== Gins3 – DNA replication complex GINS protein PSF3 in Rattus norvegicus ==

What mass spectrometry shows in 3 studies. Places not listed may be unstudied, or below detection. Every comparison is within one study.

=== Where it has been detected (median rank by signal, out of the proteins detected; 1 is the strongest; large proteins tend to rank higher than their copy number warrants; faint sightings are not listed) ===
• NR8383 cells  #2800 of 6000 (1 study)
• PC12 cells  #2500 of 3900 (1 study)
• INS-1E cells  #6900 of 10000 (1 study)

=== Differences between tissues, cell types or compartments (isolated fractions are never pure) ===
• cytoplasm vs total lysate — Rattus norvegicus INS-1E cells — 2x higher (n=3)